**Alpha-mannosidase (A0A287SSV0), Hordeum vulgare**

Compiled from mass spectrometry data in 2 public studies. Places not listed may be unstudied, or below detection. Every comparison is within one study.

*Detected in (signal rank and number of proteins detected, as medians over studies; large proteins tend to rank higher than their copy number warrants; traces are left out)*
- shoot; no. 750 of 1800 (1 study)
- root; no. 790 of 1900 (1 study)
- root tip; no. 1900 of 3900 (1 study)